**Equus caballus Podocan (PODN)**

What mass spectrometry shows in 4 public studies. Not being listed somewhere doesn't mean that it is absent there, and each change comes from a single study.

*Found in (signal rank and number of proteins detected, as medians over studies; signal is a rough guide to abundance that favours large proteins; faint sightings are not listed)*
common digital extensor tendon [rank 360 of 3800 (1 study)]
superficial digital flexor tendon [rank 510 of 4600 (1 study)]
articular cartilage [rank 440 of 3000 (1 study)]
deep digital flexor tendon [rank 630 of 3900 (1 study)]
left atrium [rank 1600 of 3100 (1 study)]
right atrium [rank 2600 of 3900 (2 studies, 2000 to 3200)]

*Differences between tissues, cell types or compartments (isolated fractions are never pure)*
deep digital flexor tendon vs common digital extensor tendon — Equus caballus — 1.8-fold lower (n=19)